## FAS-associated death domain protein (FADD), Sus scrofa

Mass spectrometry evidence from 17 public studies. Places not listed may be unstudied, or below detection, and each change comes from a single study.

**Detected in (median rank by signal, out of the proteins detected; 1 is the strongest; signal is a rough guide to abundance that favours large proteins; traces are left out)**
  pancreatic ductal organoids  #1400 of 8300 (1 study)
  pancreas  #1300 of 6900 (1 study)
  lung  #920 of 2800 (2 studies, 470 to 1400)
  small intestine submucosa  #700 of 1300 (1 study)
  liver  #1600 of 5600 (1 study)
  right atrium  #1700 of 5200 (1 study)
  right ventricle  #1800 of 5000 (1 study)
  left atrium  #1800 of 5200 (1 study)
  left ventricle  #1800 of 5000 (1 study)
  heart left ventricle  #1500 of 3500 (1 study)
  lung lower lobe  #1500 of 3200 (1 study)
  endometrium  #1900 of 5100 (1 study)
  peripheral blood mononuclear cells  #1400 of 2800 (1 study)
  IPEC-J2 cells (Sus scrofa with Salmonella enterica)  #1300 of 2100 (1 study)
  fermented sausage (Sus scrofa with Lactococcus lactis)  #1300 of 1900 (1 study)
  lung upper lobe  #1600 of 2900 (1 study)
  lung  #1400 of 2400 (1 study)
  longissimus dorsi muscle  #2200 of 5100 (1 study)
  granulosa cells  #2000 of 4300 (1 study)
  IPEC-J2 cells  #1400 of 2000 (1 study)
  kidney  #2000 of 3300 (1 study)